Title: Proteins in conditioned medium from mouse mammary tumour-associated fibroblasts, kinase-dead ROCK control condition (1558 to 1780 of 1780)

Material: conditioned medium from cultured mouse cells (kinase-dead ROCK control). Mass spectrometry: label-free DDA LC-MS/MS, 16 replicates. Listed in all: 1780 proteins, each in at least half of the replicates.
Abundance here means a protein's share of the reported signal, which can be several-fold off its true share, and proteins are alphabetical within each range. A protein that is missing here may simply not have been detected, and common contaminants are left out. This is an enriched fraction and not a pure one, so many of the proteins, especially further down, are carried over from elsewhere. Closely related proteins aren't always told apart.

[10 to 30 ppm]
{"symbol": "Aamp", "protein": "Angio-associated migratory cell protein"}
{"symbol": "Aldh1a3", "protein": "Retinaldehyde dehydrogenase 3"}
{"symbol": "Ano6", "protein": "Anoctamin-6"}
{"symbol": "Apbb1ip", "protein": "Amyloid beta A4 precursor protein-binding family B member 1-interacting protein"}
{"symbol": "Arf4", "protein": "ADP-ribosylation factor 4"}
{"symbol": "Arfgap3", "protein": "ADP-ribosylation factor GTPase-activating protein 3"}
{"symbol": "Arhgef7", "protein": "Rho guanine nucleotide exchange factor 7"}
{"symbol": "Bcam", "protein": "Basal cell adhesion molecule"}
{"symbol": "Brk1", "protein": "Protein BRICK1"}
{"symbol": "C1qb", "protein": "Complement C1q subcomponent subunit B"}
{"symbol": "Cab39", "protein": "Calcium-binding protein 39"}
{"symbol": "Capn1", "protein": "Calpain-1 catalytic subunit"}
{"symbol": "Cbr3", "protein": "Carbonyl reductase [NADPH] 3"}
{"symbol": "Cdc42bpb", "protein": "Serine/threonine-protein kinase MRCK beta"}
{"symbol": "Cert1", "protein": "Ceramide transfer protein"}
{"symbol": "Clip1", "protein": "CAP-Gly domain-containing linker protein 1"}
{"symbol": "Cox4i1", "protein": "Cytochrome c oxidase subunit 4 isoform 1, mitochondrial"}
{"symbol": "Cpsf6", "protein": "Cleavage and polyadenylation specificity factor subunit 6"}
{"symbol": "Crip1", "protein": "Cysteine-rich protein 1"}
{"symbol": "Cryz", "protein": "Quinone oxidoreductase"}
{"symbol": "Csk", "protein": "Tyrosine-protein kinase CSK"}
{"symbol": "Csnk2a2", "protein": "Casein kinase II subunit alpha'"}
{"symbol": "Ctbs", "protein": "Di-N-acetylchitobiase"}
{"symbol": "Cuta", "protein": "Protein CutA"}
{"symbol": "Dis3", "protein": "Exosome complex exonuclease RRP44"}
{"symbol": "Drg2", "protein": "Developmentally-regulated GTP-binding protein 2"}
{"symbol": "Eif2b2", "protein": "Translation initiation factor eIF2B subunit beta"}
{"symbol": "Eif4g2", "protein": "Eukaryotic translation initiation factor 4 gamma 2"}
{"symbol": "Ephb4", "protein": "Ephrin type-B receptor 4"}
{"symbol": "Fen1", "protein": "Flap endonuclease 1"}
{"symbol": "Fkbp14", "protein": "Peptidyl-prolyl cis-trans isomerase FKBP14"}
{"symbol": "Fstl3", "protein": "Follistatin-related protein 3"}
{"symbol": "Fuca1", "protein": "Tissue alpha-L-fucosidase"}
{"symbol": "Galnt10", "protein": "Polypeptide N-acetylgalactosaminyltransferase 10"}
{"symbol": "Gcn1", "protein": "Stalled ribosome sensor GCN1"}
{"symbol": "Gcnt2", "protein": "Glucosaminyl (N-acetyl) transferase 2 (I blood group)"}
{"symbol": "Gipc1", "protein": "PDZ domain-containing protein GIPC1"}
{"symbol": "Gmpr2", "protein": "GMP reductase 2"}
{"symbol": "Gna11", "protein": "Guanine nucleotide-binding protein subunit alpha-11"}
{"symbol": "Grcc10", "protein": "Protein C10"}
{"symbol": "Hgfac", "protein": "Hepatocyte growth factor activator serine protease"}
{"symbol": "Hhipl1", "protein": "HHIP-like protein 1"}
{"symbol": "Hip1r", "protein": "Huntingtin-interacting protein 1-related protein"}
{"symbol": "Hmgcs1", "protein": "Hydroxymethylglutaryl-CoA synthase, cytoplasmic"}
{"symbol": "Hmgn5", "protein": "High mobility group nucleosome-binding domain-containing protein 5"}
{"symbol": "Igfbp2", "protein": "Insulin-like growth factor-binding protein 2"}
{"symbol": "Igfbp4", "protein": "Insulin-like growth factor-binding protein 4"}
{"symbol": "Itm2b", "protein": "Integral membrane protein 2B"}
{"symbol": "Kctd12", "protein": "BTB/POZ domain-containing protein KCTD12"}
{"symbol": "L3hypdh", "protein": "Trans-L-3-hydroxyproline dehydratase"}
{"symbol": "Lrrc32", "protein": "Transforming growth factor beta activator LRRC32"}
{"symbol": "Luzp1", "protein": "Leucine zipper protein 1"}
{"symbol": "Mcm3", "protein": "DNA replication licensing factor MCM3"}
{"symbol": "Mgat2", "protein": "Alpha-1,6-mannosyl-glycoprotein 2-beta-N-acetylglucosaminyltransferase"}
{"symbol": "Nectin4", "protein": "Nectin-4"}
{"symbol": "Neu1", "protein": "Sialidase-1"}
{"symbol": "Ngf", "protein": "Beta-nerve growth factor"}
{"symbol": "Nisch", "protein": "Nischarin"}
{"symbol": "Nln", "protein": "Neurolysin, mitochondrial"}
{"symbol": "Nolc1", "protein": "Nucleolar and coiled-body phosphoprotein 1"}
{"symbol": "Nop58", "protein": "Nucleolar protein 58"}
{"symbol": "Nrg1", "protein": "Pro-neuregulin-1, membrane-bound isoform"}
{"symbol": "Nudt3", "protein": "Diphosphoinositol polyphosphate phosphohydrolase 1"}
{"symbol": "Osbpl3", "protein": "Oxysterol-binding protein-related protein 3"}
{"symbol": "Pdcd10", "protein": "Programmed cell death protein 10"}
{"symbol": "Pdgfd", "protein": "Platelet-derived growth factor D"}
{"symbol": "Phb1", "protein": "Prohibitin 1"}
{"symbol": "Pla2g15", "protein": "Lysosomal phospholipase A and acyltransferase"}
{"symbol": "Pofut2", "protein": "GDP-fucose protein O-fucosyltransferase 2"}
{"symbol": "Prdx3", "protein": "Thioredoxin-dependent peroxide reductase, mitochondrial"}
{"symbol": "Prrc2a", "protein": "Protein PRRC2A"}
{"symbol": "Rabggtb", "protein": "Geranylgeranyl transferase type-2 subunit beta"}
{"symbol": "Rai14", "protein": "Ankycorbin"}
{"symbol": "Rbx1", "protein": "E3 ubiquitin-protein ligase RBX1"}
{"symbol": "Sec22b", "protein": "Vesicle-trafficking protein SEC22b"}
{"symbol": "Sec24c", "protein": "Sec24 related gene family, member C (S. cerevisiae)"}
{"symbol": "Serpina3n", "protein": "Serine protease inhibitor A3N"}
{"symbol": "Slc2a1", "protein": "Solute carrier family 2, facilitated glucose transporter member 1"}
{"symbol": "Slit3", "protein": "Slit homolog 3 protein"}
{"symbol": "Smc2", "protein": "Structural maintenance of chromosomes protein 2"}
{"symbol": "Smyd5", "protein": "Protein-lysine N-trimethyltransferase SMYD5"}
{"symbol": "Snrnp40", "protein": "U5 small nuclear ribonucleoprotein 40 kDa protein"}
{"symbol": "Strn", "protein": "Striatin"}
{"symbol": "Stub1", "protein": "E3 ubiquitin-protein ligase CHIP"}
{"symbol": "Stxbp2", "protein": "Syntaxin-binding protein 2"}
{"symbol": "Sub1", "protein": "Activated RNA polymerase II transcriptional coactivator p15"}
{"symbol": "Thumpd1", "protein": "THUMP domain-containing protein 1"}
{"symbol": "Tra2a", "protein": "Transformer-2 protein homolog alpha"}
{"symbol": "Ubl4a", "protein": "Ubiquitin-like protein 4A"}
{"symbol": "Umps", "protein": "Uridine 5'-monophosphate synthase"}
{"symbol": "Usp47", "protein": "Ubiquitin carboxyl-terminal hydrolase 47"}
{"symbol": "Usp8", "protein": "Ubiquitin carboxyl-terminal hydrolase 8"}
{"symbol": "Vdac3", "protein": "Non-selective voltage-gated ion channel VDAC3"}
{"symbol": "Wasl", "protein": "Actin nucleation-promoting factor WASL"}
{"symbol": "Wfdc2", "protein": "WAP four-disulfide core domain protein 2"}

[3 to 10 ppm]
{"symbol": "Abcg2", "description": "Broad substrate specificity ATP-binding cassette transporter ABCG2"}
{"symbol": "Akr1b10", "description": "aldose reductase"}
{"symbol": "Amdhd2", "description": "N-acetylglucosamine-6-phosphate deacetylase"}
{"symbol": "Ankfy1", "description": "Rabankyrin-5"}
{"symbol": "Ap1g1", "description": "AP-1 complex subunit gamma-1"}
{"symbol": "Atp5pd", "description": "ATP synthase peripheral stalk subunit d, mitochondrial"}
{"symbol": "Bag2", "description": "BAG family molecular chaperone regulator 2"}
{"symbol": "Bcap31", "description": "B-cell receptor-associated protein 31"}
{"symbol": "Bccip", "description": "BRCA2 and CDKN1A-interacting protein"}
{"symbol": "Bud31", "description": "Protein BUD31 homolog"}
{"symbol": "C1qc", "description": "Complement C1q subcomponent subunit C"}
{"symbol": "Casp6", "description": "Caspase-6"}
{"symbol": "Cbx5", "description": "Chromobox protein homolog 5"}
{"symbol": "Cdc5l", "description": "Cell division cycle 5-like protein"}
{"symbol": "Chmp2a", "description": "Charged multivesicular body protein 2a"}
{"symbol": "Cks1b", "description": "Cyclin-dependent kinases regulatory subunit 1"}
{"symbol": "Clint1", "description": "Clathrin interactor 1"}
{"symbol": "Cmas", "description": "N-acylneuraminate cytidylyltransferase"}
{"symbol": "Cnpy4", "description": "Protein canopy homolog 4"}
{"symbol": "Comp", "description": "Cartilage oligomeric matrix protein"}
{"symbol": "COX2", "description": "Cytochrome c oxidase subunit 2"}
{"symbol": "Cpne3", "description": "Copine-3"}
{"symbol": "Csnk2b", "description": "Casein kinase II subunit beta"}
{"symbol": "Ctnnbl1", "description": "Beta-catenin-like protein 1"}
{"symbol": "Dcaf8", "description": "DDB1- and CUL4-associated factor 8"}
{"symbol": "Ddost", "description": "Dolichyl-diphosphooligosaccharide--protein glycosyltransferase 48 kDa subunit"}
{"symbol": "Ddx23", "description": "Probable ATP-dependent RNA helicase DDX23"}
{"symbol": "Dkk3", "description": "Dickkopf-related protein 3"}
{"symbol": "Dlst", "description": "Dihydrolipoyllysine-residue succinyltransferase component of 2-oxoglutarate dehydrogenase complex, mitochondrial"}
{"symbol": "Dnajc10", "description": "DnaJ homolog subfamily C member 10"}
{"symbol": "Dpy30", "description": "Protein dpy-30 homolog"}
{"symbol": "Dync1li2", "description": "Cytoplasmic dynein 1 light intermediate chain 2"}
{"symbol": "Efl1", "description": "Elongation factor-like GTPase 1"}
{"symbol": "Eif4ebp1", "description": "Eukaryotic translation initiation factor 4E-binding protein 1"}
{"symbol": "Emilin2", "description": "EMILIN-2"}
{"symbol": "Eps15l1", "description": "Epidermal growth factor receptor substrate 15-like 1"}
{"symbol": "F11r", "description": "Junctional adhesion molecule A"}
{"symbol": "Fam50a", "description": "Protein FAM50A"}
{"symbol": "Fibin", "description": "Fin bud initiation factor homolog"}
{"symbol": "Fxr2", "description": "RNA-binding protein FXR2"}
{"symbol": "Gbp2", "description": "Guanylate-binding protein 2"}
{"symbol": "Gmppa", "description": "Mannose-1-phosphate guanylyltransferase regulatory subunit alpha"}
{"symbol": "Gnai3", "description": "Guanine nucleotide-binding protein G(i) subunit alpha-3"}
{"symbol": "Gpx1", "description": "Glutathione peroxidase 1"}
{"symbol": "Gsk3b", "description": "Glycogen synthase kinase-3 beta"}
{"symbol": "Hcfc1", "description": "Host cell factor 1"}
{"symbol": "Hddc2", "description": "5'-deoxynucleotidase HDDC2"}
{"symbol": "Hectd1", "description": "E3 ubiquitin-protein ligase HECTD1"}
{"symbol": "Hexim1", "description": "Protein HEXIM1"}
{"symbol": "Idh2", "description": "Isocitrate dehydrogenase [NADP], mitochondrial"}
{"symbol": "Idh3a", "description": "Isocitrate dehydrogenase [NAD] subunit alpha, mitochondrial"}
{"symbol": "Ifi202", "description": "Interferon-activable protein 202"}
{"symbol": "Il1rap", "description": "Interleukin-1 receptor accessory protein"}
{"symbol": "Itch", "description": "E3 ubiquitin-protein ligase Itchy"}
{"symbol": "Itga11", "description": "Integrin alpha-11"}
{"symbol": "Kcmf1", "description": "E3 ubiquitin-protein ligase KCMF1"}
{"symbol": "Lactb2", "description": "Endoribonuclease LACTB2"}
{"symbol": "Llgl1", "description": "Lethal(2) giant larvae protein homolog 1"}
{"symbol": "Lmnb2", "description": "Lamin-B2"}
{"symbol": "Mamdc2", "description": "MAM domain-containing protein 2"}
{"symbol": "Manba", "description": "Beta-mannosidase"}
{"symbol": "Mbnl1", "description": "Muscleblind-like protein 1"}
{"symbol": "Mmp19", "description": "Matrix metalloproteinase-19"}
{"symbol": "Mtrex", "description": "Exosome RNA helicase MTR4"}
{"symbol": "Nae1", "description": "NEDD8-activating enzyme E1 regulatory subunit"}
{"symbol": "Nek7", "description": "Serine/threonine-protein kinase Nek7"}
{"symbol": "Nqo1", "description": "NAD(P)H dehydrogenase [quinone] 1"}
{"symbol": "Nudt2", "description": "Bis(5'-nucleosyl)-tetraphosphatase [asymmetrical]"}
{"symbol": "Oga", "description": "Protein O-GlcNAcase"}
{"symbol": "Osmr", "description": "Oncostatin-M-specific receptor subunit beta"}
{"symbol": "Otud4", "description": "OTU domain-containing protein 4"}
{"symbol": "P3h1", "description": "Prolyl 3-hydroxylase 1"}
{"symbol": "Pcdh18", "description": "Protocadherin 18"}
{"symbol": "Pcyt1a/Pcyt1b", "description": "Choline-phosphate cytidylyltransferase A"}
{"symbol": "Pcyt2", "description": "Ethanolamine-phosphate cytidylyltransferase"}
{"symbol": "Pdxdc1", "description": "Pyridoxal-dependent decarboxylase domain-containing protein 1"}
{"symbol": "Pitrm1", "description": "Presequence protease, mitochondrial"}
{"symbol": "Pla2g4a", "description": "Cytosolic phospholipase A2"}
{"symbol": "Plrg1", "description": "Pleiotropic regulator 1"}
{"symbol": "Plscr3", "description": "Phospholipid scramblase 3"}
{"symbol": "Pnkp", "description": "Bifunctional polynucleotide phosphatase/kinase"}
{"symbol": "Ppm1f", "description": "Protein phosphatase 1F"}
{"symbol": "Ppp2r5c", "description": "Serine/threonine-protein phosphatase 2A 56 kDa regulatory subunit gamma isoform"}
{"symbol": "Prkaa1", "description": "5'-AMP-activated protein kinase catalytic subunit alpha-1"}
{"symbol": "Prune1", "description": "Exopolyphosphatase PRUNE1"}
{"symbol": "Psmg1", "description": "Proteasome assembly chaperone 1"}
{"symbol": "Ptpn12", "description": "Tyrosine-protein phosphatase non-receptor type 12"}
{"symbol": "Ptpn23", "description": "Tyrosine-protein phosphatase non-receptor type 23"}
{"symbol": "Puf60", "description": "Poly(U)-binding-splicing factor PUF60"}
{"symbol": "Pycr3", "description": "Pyrroline-5-carboxylate reductase 3"}
{"symbol": "Qdpr", "description": "Dihydropteridine reductase"}
{"symbol": "Rab14", "description": "Ras-related protein Rab-14"}
{"symbol": "Rab1b", "description": "Ras-related protein Rab-1B"}
{"symbol": "Rab21", "description": "Ras-related protein Rab-21"}
{"symbol": "Rad21", "description": "Double-strand-break repair protein rad21 homolog"}
{"symbol": "Ripk3", "description": "Receptor-interacting serine/threonine-protein kinase 3"}
{"symbol": "Sart3", "description": "Spliceosome associated factor 3, U4/U6 recycling protein"}
{"symbol": "Sdcbp2", "description": "Syntenin-2"}
{"symbol": "Sec24d", "description": "SEC24 homolog D, COPII coat complex component"}
{"symbol": "Sema3f", "description": "Semaphorin-3F"}
{"symbol": "Skic8", "description": "Superkiller complex protein 8"}
{"symbol": "Slc12a2", "description": "Solute carrier family 12 member 2"}
{"symbol": "Slc4a7", "description": "Anion exchange protein"}
{"symbol": "Sltm", "description": "SAFB-like transcription modulator"}
{"symbol": "Smarca5", "description": "SWI/SNF-related matrix-associated actin-dependent regulator of chromatin subfamily A member 5"}
{"symbol": "St14", "description": "Suppressor of tumorigenicity 14 protein homolog"}
{"symbol": "Stxbp3", "description": "Syntaxin-binding protein 3"}
{"symbol": "Tbc1d1", "description": "TBC1 domain family member 1"}
{"symbol": "Tcof1", "description": "Treacle protein"}
{"symbol": "Tfrc", "description": "Transferrin receptor protein 1"}
{"symbol": "Tial1", "description": "Nucleolysin TIAR"}
{"symbol": "Tigar", "description": "Fructose-2,6-bisphosphatase TIGAR"}
{"symbol": "Tkfc", "description": "Triokinase/FMN cyclase"}
{"symbol": "Tnpo3", "description": "Transportin-3"}
{"symbol": "Txndc9", "description": "Thioredoxin domain-containing protein 9"}
{"symbol": "Ublcp1", "description": "Ubiquitin-like domain-containing CTD phosphatase 1"}
{"symbol": "Usp7", "description": "Ubiquitin carboxyl-terminal hydrolase 7"}
{"symbol": "Vamp3/Vamp2/Vamp1", "description": "Vesicle-associated membrane protein 3"}
{"symbol": "Vamp8", "description": "Vesicle-associated membrane protein 8"}
{"symbol": "Vps28", "description": "Vacuolar protein sorting-associated protein 28 homolog"}
{"symbol": "Wdr43", "description": "WD repeat-containing protein 43"}
{"symbol": "Wdr5", "description": "WD repeat-containing protein 5"}
{"symbol": "Xrn2", "description": "5'-3' exoribonuclease 2"}

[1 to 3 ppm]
{"gene": "Cck", "protein name": "Cholecystokinin"}
{"gene": "Grem2", "protein name": "Gremlin-2"}
{"gene": "Mustn1", "protein name": "Musculoskeletal embryonic nuclear protein 1"}
{"gene": "Prpf4", "protein name": "U4/U6 small nuclear ribonucleoprotein Prp4"}
{"gene": "Skic2", "protein name": "Superkiller complex protein 2"}